Heart proteome of diabetic db/db versus lean db/m mice, both given AAV9-GFP

db/db mice are homozygous for a leptin receptor mutation and develop obesity, insulin resistance and type 2 diabetes, with a heart failure phenotype that resembles heart failure with preserved ejection fraction. Their lean heterozygous db/m littermates served as controls. Both groups received a control AAV9 vector expressing GFP, and whole hearts were analysed by label-free proteomics eight weeks later, at 17 weeks of age.

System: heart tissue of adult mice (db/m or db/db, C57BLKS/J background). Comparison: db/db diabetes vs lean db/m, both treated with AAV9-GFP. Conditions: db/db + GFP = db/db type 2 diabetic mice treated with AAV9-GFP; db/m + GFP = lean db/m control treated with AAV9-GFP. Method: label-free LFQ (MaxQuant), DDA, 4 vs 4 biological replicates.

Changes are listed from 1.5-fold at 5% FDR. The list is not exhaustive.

Of 1259 proteins compared, 7 were higher and 5 lower in “db/db + GFP” than in “db/m + GFP”.

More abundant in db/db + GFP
Acox1 Peroxisomal acyl-coenzyme A oxidase 1 [3.2x, 4/4 agree, q=0.03]
Fbp2 Fructose-1,6-bisphosphatase isozyme 2 [2.8x, 4/4 agree, q=0.03]
Ech1 Delta(3,5)-Delta(2,4)-dienoyl-CoA isomerase, mitochondrial [2.1x, 4/4 agree, q=0.03]
Suclg2 Succinate--CoA ligase [GDP-forming] subunit beta, mitochondrial [1.8x, 4/4 agree, q=0.03]
Hsd17b4 Peroxisomal multifunctional enzyme type 2 [1.8x, 4/4 agree, q=0.03]

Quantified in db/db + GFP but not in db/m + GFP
Vps29 Vacuolar protein sorting-associated protein 29 [4/4 replicates]
Nudt7 Peroxisomal coenzyme A diphosphatase NUDT7 [4/4 replicates]

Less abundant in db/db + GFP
Acly ATP-citrate synthase [6.4x, 3/3 agree, q=0.03]
Hsp90aa1 Heat shock protein HSP 90-alpha [1.8x, 4/4 agree, q=0.03]
Acad12 Acyl-Coenzyme A dehydrogenase family, member 12 [1.7x, 4/4 agree, q=0.03]

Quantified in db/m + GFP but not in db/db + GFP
Iigp1 Interferon-inducible GTPase 1 [4/4 replicates]
Stat1 Signal transducer and activator of transcription 1 [4/4 replicates]

Enzymes of peroxisomal fatty-acid beta-oxidation rise in the diabetic hearts, including acyl-CoA oxidase 1 and the multifunctional enzyme Hsd17b4, together with the peroxisomal CoA diphosphatase Nudt7. This is consistent with the heavy reliance of the insulin-resistant heart on fatty acids. ATP-citrate synthase, which feeds lipogenesis, falls sharply, and the interferon-response proteins Stat1 and Iigp1 were not detected in the diabetic hearts.